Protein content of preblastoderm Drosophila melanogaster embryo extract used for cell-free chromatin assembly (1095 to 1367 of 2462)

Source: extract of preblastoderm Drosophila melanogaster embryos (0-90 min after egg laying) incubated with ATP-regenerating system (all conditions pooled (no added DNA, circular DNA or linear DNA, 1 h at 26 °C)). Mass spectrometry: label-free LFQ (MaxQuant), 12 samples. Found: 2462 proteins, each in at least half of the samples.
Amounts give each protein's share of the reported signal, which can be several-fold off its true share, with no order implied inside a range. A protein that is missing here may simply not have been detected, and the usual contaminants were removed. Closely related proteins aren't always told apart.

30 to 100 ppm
* Abp1 – Drebrin-like protein [Q9VU84]
* ADD1-PA [FBpp0087148]
* alpha-Est5-PA [FBpp0081071]
* AOX1-PA [FBpp0082608]
* AP-2mu-PC [FBpp0291080]
* Apf-PA [FBpp0079490]
* ArfGAP1-PA [FBpp0075713]
* ArfGAP3-PC [FBpp0112099]
* ari-1 – E3 ubiquitin-protein ligase ariadne-1 [Q94981]
* Arp10-PB [FBpp0311876]
* Arpc3A-PE [FBpp0306661]
* ash2 – Set1/Ash2 histone methyltransferase complex subunit ASH2 [Q94545]
* atms-PB [FBpp0306920]
* aub – Protein aubergine [O76922]
* Bap111-PA [FBpp0071235]
* barr-PC [FBpp0310394]
* Bdbt – Protein Bride of doubletime [Q9VDE4]
* Bet3-PA [FBpp0088818]
* BicC – Protein bicaudal C [Q24009]
* blw – ATP synthase subunit alpha, mitochondrial [P35381]
* brat – Protein brain tumor [Q8MQJ9]
* Caf1-180-PB [FBpp0071172]
* CalpB – Calpain-B [Q9VT65]
* cass – Apoptosis inhibitor 5 homolog [Q9V431]
* Cbp80 – Nuclear cap-binding protein subunit 1 [Q7K4N3]
* Cdc23-PB [FBpp0305185]
* CDC45L-PA [FBpp0070175]
* Ced-12-PA [FBpp0079912]
* ced-6 – PTB domain-containing adapter protein ced-6 [Q7JUY7]
* cert-PC [FBpp0311285]
* CG10098-PA [FBpp0081084]
* CG10103-PA [FBpp0076658]
* CG10343-PA [FBpp0080648]
* CG10407-PB [FBpp0307590]
* CG10417 – Probable protein phosphatase CG10417 [Q7K4Q5]
* CG11964-PA [FBpp0081493]
* CG12129-PA [FBpp0087483]
* CG12134-PA [FBpp0087476]
* CG12375 – Beta-lactamase-like protein 2 homolog [Q9VLS9]
* CG12384-PA [FBpp0087252]
* CG1316-PA [FBpp0073089]
* CG13551-PB [FBpp0071943]
* CG13690 – Ribonuclease H2 subunit A [Q9VPP5]
* CG14036-PA [FBpp0078666]
* CG14286 – UPF0488 protein CG14286 [Q9VE11]
* CG14544-PB [FBpp0312340]
* CG14712-PA [FBpp0081894]
* CG14739-PA [FBpp0082026]
* CG1486-PB [FBpp0076892]
* CG15141-PA [FBpp0080532]
* CG1582-PB [FBpp0308815]
* CG1620-PC [FBpp0307855]
* CG16908-PA [FBpp0081644]
* CG17266-PB [FBpp0298837]
* CG17683 – Probable cytosolic Fe-S cluster assembly factor CG17683 [Q8SYS7]
* CG17896 – Probable methylmalonate-semialdehyde/malonate-semialdehyde dehydrogenase [acylating], mitochondrial [Q7KW39]
* CG18586-PB [FBpp0290125]
* CG1983-PB [FBpp0308325]
* CG2100-PB [FBpp0290789]
* CG2915-PA [FBpp0087955]
* CG30467-PA [FBpp0086467]
* CG31715-PB [FBpp0301796]
* CG31759-PD [FBpp0288679]
* CG33156-PB [FBpp0086804]
* CG3356-PA [FBpp0072169]
* CG3530-PC [FBpp0111853]
* CG3587-PA [FBpp0070308]
* CG3773-PA [FBpp0083151]
* CG4069-PA [FBpp0075697]
* CG4119-PB [FBpp0309405]
* CG42498-PA [FBpp0289851]
* CG4408-PB [FBpp0308683]
* CG45050-PC [FBpp0310741]
* CG5026-PC [FBpp0290364]
* CG5068-PB [FBpp0306036]
* CG5114-PA [FBpp0075377]
* CG5162-PB [FBpp0309480]
* CG5412 – Esterase CG5412 [Q9VDL1]
* CG5568-PA [FBpp0076733]
* CG5608-PA [FBpp0082148]
* CG6937-PA [FBpp0083659]
* CG7215-PB [FBpp0289480]
* CG7834-PB [FBpp0084902]
* CG7857-PA [FBpp0075358]
* CG7889-PA [FBpp0074446]
* CG7945-PA [FBpp0075353]
* CG8188 – Ubiquitin-conjugating enzyme E2 S [Q9VX25]
* CG8243-PA [FBpp0087733]
* CG8549-PB [FBpp0303093]
* CG9590-PA [FBpp0082626]
* CG9596-PD [FBpp0309858]
* CG9853 – Golgi to ER traffic protein 4 homolog [Q9VN19]
* CG9953-PA [FBpp0076608]
* Ciao1 – Probable cytosolic iron-sulfur protein assembly protein Ciao1 [Q7K1Y4]
* Clbn – Ribosome quality control complex subunit NEMF homolog [Q9VBX1]
* clos-PD [FBpp0293708]
* cN-IIIB – 7-methylguanosine phosphate-specific 5'-nucleotidase [Q9W197]
* coil – Coilin [A1Z7A8]
* CstF64-PA [FBpp0083075]
* csul – Protein arginine N-methyltransferase 5 [Q9U6Y9]
* csw – Tyrosine-protein phosphatase corkscrew [P29349]
* Ctr9-PA [FBpp0072562]
* CycB – G2/mitotic-specific cyclin-B [P20439]
* CycH-PA [FBpp0078093]
* cyp33 – Peptidyl-prolyl cis-trans isomerase E [Q9V3G3]
* DCTN3-p24-PB [FBpp0307713]
* DCTN4-p62-PA [FBpp0088018]
* Dera-PD [FBpp0312210]
* Dhfr – Dihydrofolate reductase [P17719]
* dl – Embryonic polarity protein dorsal [P15330]
* dor – Vacuolar protein sorting-associated protein 18 homolog [Q24314]
* drk – Growth factor receptor-bound protein 2 [Q08012]
* Dys – Dystrophin, isoforms A/C/F/G/H [Q9VDW6]
* egg – Histone-lysine N-methyltransferase eggless [Q32KD2]
* eIF2A – Eukaryotic translation initiation factor 2A [Q9VNX8]
* eIF2Balpha-PA [FBpp0084874]
* eIF2Bbeta-PA [FBpp0070457]
* Elp2 – Elongator complex protein 2 [Q7K4B3]
* Eps-15-PB [FBpp0072339]
* fand – Pre-mRNA-splicing factor syf1 homolog [A1Z9G2]
* FBpp0078775
* flfl – Serine/threonine-protein phosphatase 4 regulatory subunit 3 [Q9VFS5]
* fon-PC [FBpp0290502]
* fzy-PA [FBpp0080391]
* g – AP-3 complex subunit delta [P54362]
* galla-2 – MIP18 family protein galla-2 [Q9VTC4]
* gammaTub23C – Tubulin gamma-1 chain [P23257]
* Gclm-PB [FBpp0306672]
* geminin-PB [FBpp0307646]
* GILT1 – GILT-like protein 1 [Q95RA9]
* glo-PA [FBpp0088858]
* GM130-PA [FBpp0071703]
* Gmppa – Mannose-1-phosphate guanylyltransferase regulatory subunit alpha [Q8SXU3]
* Gmppb – Mannose-1-phosphate guanylyltransferase catalytic subunit beta [Q7JZB4]
* Grip91 – Gamma-tubulin complex component 3 [Q9XYP8]
* Gs1l – Probable pseudouridine-5'-phosphatase [Q94529]
* GstD9-PB [FBpp0310668]
* GstE8-PB [FBpp0311784]
* GstO3-PA [FBpp0076348]
* HBS1 – Protein HBS1 [Q9W074]
* hd – Protein downstream neighbor of son homolog [Q9VNA8]
* heph-PZ [FBpp0312011]
* HmgD – High mobility group protein D [Q05783]
* hpo – Serine/threonine-protein kinase hippo [Q8T0S6]
* Hpr1-PA [FBpp0078316]
* Hrb98DE – Heterogeneous nuclear ribonucleoprotein A1 [P07909]
* icln – Methylosome subunit pICln [A1ZAW5]
* ics-PC [FBpp0309704]
* Ipk2-PA [FBpp0077734]
* Jupiter – Microtubule-associated protein Jupiter [Q9I7K0]
* Kcmf1 – E3 ubiquitin-protein ligase Kcmf1 [Q95RX5]
* kis-PC [FBpp0289115]
* l(2)gl – Lethal(2) giant larvae protein [P08111]
* lap – Phosphatidylinositol-binding clathrin assembly protein LAP [Q9VI75]
* Larp7-PA [FBpp0290490]
* Lsm12a – LSM12 homolog A [Q9VYR0]
* Lst8 – Protein LST8 homolog [Q9W328]
* Mad1-PA [FBpp0087680]
* mago – Protein mago nashi [P49028]
* mahe-PC [FBpp0310551]
* mars – Guanylate kinase-associated protein mars [Q7K3L1]
* mask – Ankyrin repeat and KH domain-containing protein mask [Q9VCA8]
* Mat1-PA [FBpp0087350]
* mats – MOB kinase activator-like 1 [Q95RA8]
* mbf1-PD [FBpp0294021]
* Mcad – Medium-chain specific acyl-CoA dehydrogenase, mitochondrial [Q9VSA3]
* MED17 – Mediator of RNA polymerase II transcription subunit 17 [Q9VEC1]
* mei-9 – DNA repair endonuclease XPF [Q24087]
* MESR6-PA [FBpp0074793]
* Mocs2A – Molybdopterin synthase sulfur carrier subunit [P0C919]
* Mpi-PA [FBpp0081609]
* mr-PA [FBpp0072065]
* mre11-PA [FBpp0079802]
* msd5 – Augmin complex subunit msd5 [Q9W0G6]
* mTor – Serine/threonine-protein kinase mTor [Q9VK45]
* Mvd-PB [FBpp0312007]
* Nipped-B – Nipped-B protein [Q7PLI2]
* Nmdmc – Bifunctional methylenetetrahydrofolate dehydrogenase/cyclohydrolase, mitochondrial [Q04448]
* nonA – Protein no-on-transient A [Q04047]
* Not3-PB [FBpp0304299]
* Ns4-PA [FBpp0080939]
* Nse1 – Non-structural maintenance of chromosomes element 1 homolog [Q9VMA0]
* Nubp2 – Cytosolic Fe-S cluster assembly factor Nubp2 homolog [Q9VPD2]
* p115 – General vesicular transport factor p115 [Q9W3N6]
* Pdcd4-PD [FBpp0304101]
* pds5-PB [FBpp0297204]
* Pdxk-PC [FBpp0111673]
* Pep – Zinc finger protein on ecdysone puffs [P41073]
* PI31 – Proteasome inhibitor PI31 subunit [Q9V637]
* pll – Serine/threonine-protein kinase pelle [Q05652]
* pod1-PE [FBpp0070929]
* PolE2 – DNA polymerase epsilon subunit 2 [Q9VRQ7]
* Polr2J – DNA-directed RNA polymerase II subunit RPB11 [Q9VJE4]
* Psf1-PA [FBpp0072615]
* Pus10 – Putative tRNA pseudouridine synthase Pus10 [Q9VPK7]
* Pus7 – Pseudouridylate synthase 7 homolog [Q9VSK9]
* QC – Glutaminyl-peptide cyclotransferase [Q9VRQ9]
* qm-PB [FBpp0291255]
* Qsox1-PB [FBpp0309429]
* Rac1/Rac2 – Ras-related protein Rac1 [P40792]
* Rad23-PC [FBpp0305835]
* Rep – Rab proteins geranylgeranyltransferase component A [Q9V8W3]
* Rheb – GTP-binding protein Rheb homolog [Q9VND8]
* Rm62 – ATP-dependent RNA helicase p62 [P19109]
* row-PA [FBpp0086533]
* Rox8-PC [FBpp0083979]
* Rpb7-PA [FBpp0082591]
* RpII33-PA [FBpp0080121]
* RpL10 – Large ribosomal subunit protein uL16 [O61231]
* RpL13A – Large ribosomal subunit protein uL13 [Q9VNE9]
* RpL15 – Large ribosomal subunit protein eL15 [O17445]
* RpL17 – Large ribosomal subunit protein uL22 [Q9W3W8]
* RpL19 – Large ribosomal subunit protein eL19 [P36241]
* RpL21-PC [FBpp0311640]
* RpL24 – Large ribosomal subunit protein eL24 [Q9VJY6]
* RpL27-PD [FBpp0303780]
* RpL30-PE [FBpp0309280]
* RpL35A-PA [FBpp0078416]
* RpL36 – Large ribosomal subunit protein eL36 [P49630]
* RpLP0-like-PA [FBpp0087511]
* RpS26 – Small ribosomal subunit protein eS26 [P13008]
* RpS29 – Small ribosomal subunit protein uS14 [Q9VH69]
* Rrp4-PB [FBpp0309932]
* Rrp42-PA [FBpp0086348]
* Rrp46-PA [FBpp0081725]
* RtcB – RNA-splicing ligase RtcB homolog [Q9VIW7]
* rudhira – Breast carcinoma-amplified sequence 3 homolog [Q8SY41]
* S6k-PB [FBpp0305462]
* Sap-r-PA [FBpp0085075]
* SCCRO – DCN1-like protein 1 [Q9VUQ8]
* scu – 3-hydroxyacyl-CoA dehydrogenase type-2 [O18404]
* Sec3 – Exocyst complex component 1 [Q9VVG4]
* Septin1 – Septin-1 [P42207]
* SF2-PB [FBpp0293269]
* Sf3b2-PB [FBpp0307457]
* Sh3beta – SH3 domain-binding glutamic acid-rich protein homolog [Q9NFP5]
* SMC3-PA [FBpp0074065]
* SMC5-PG [FBpp0305646]
* Smyd5-PA [FBpp0083507]
* snf – U1 small nuclear ribonucleoprotein A [P43332]
* SP1029-PE [FBpp0311398]
* spn-E – Probable ATP-dependent RNA helicase spindle-E [Q9VF26]
* Spn88Ea – Serine protease inhibitor 88Ea [Q9VFC2]
* Ssb-c31a – RNA polymerase II transcriptional coactivator [Q9VLR5]
* Ssdp-PC [FBpp0083033]
* su(f) – Protein suppressor of forked [P25991]
* Su(fu)-PA [FBpp0082134]
* sud1 – Prolyl 3-hydroxylase sudestada1 [Q9I7H9]
* Tailor – Terminal uridylyltransferase Tailor [Q9VI58]
* Tbc1d15-17-PC [FBpp0304616]
* TBCC-PB [FBpp0077174]
* Tcs3 – Probable tRNA N6-adenosine threonylcarbamoyltransferase [Q9VV41]
* Tpr2-PD [FBpp0305671]
* Trax-PC [FBpp0312597]
* Trm1 – tRNA (guanine(26)-N(2))-dimethyltransferase [Q9VK89]
* Trm7-32 – tRNA (cytidine(32)-2'-O)-methyltransferase [Q9VEP1]
* twin-PB [FBpp0083952]
* U2A – Probable U2 small nuclear ribonucleoprotein A' [Q9V4Q8]
* Uaf1 – WD repeat-containing protein 48 homolog [Q1LZ08]
* Uba3 – Nedd8-activating enzyme E1 catalytic subunit [Q9V6U8]
* Ubr1 – E3 ubiquitin-protein ligase UBR1 [Q9VX91]
* Ubr3 – E3 ubiquitin-protein ligase Ubr3 [Q9W3M3]
* Ufc1 – Ubiquitin-fold modifier-conjugating enzyme 1 [Q7K1Z5]
* Usp10-PC [FBpp0305465]
* vap-PF [FBpp0309362]
* vnc-PD [FBpp0076081]
* Vps2-PA [FBpp0084340]
* Vps28 – Vacuolar protein sorting-associated protein 28 homolog [Q9V359]
* wac – Augmin complex subunit wac [Q9W0S8]
* wal-PB [FBpp0087187]
* WRNexo – 3'-5' exonuclease [Q9VE86]
* XNP – Transcriptional regulator ATRX homolog [Q9GQN5]
* yata-PB [FBpp0305956]